# Hordeum vulgare A0A287WXL5 Uncharacterized protein

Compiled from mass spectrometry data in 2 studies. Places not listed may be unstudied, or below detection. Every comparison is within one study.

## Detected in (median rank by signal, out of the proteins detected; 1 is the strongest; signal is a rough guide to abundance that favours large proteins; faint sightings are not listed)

* root | rank 630 of 1900 (1 study)
* shoot | rank 940 of 1800 (1 study)
* root tip | rank 1500 of 3900 (1 study)

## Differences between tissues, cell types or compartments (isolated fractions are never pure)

* shoot vs root, untreated, in Hordeum vulgare: 1.6× lower (n=3)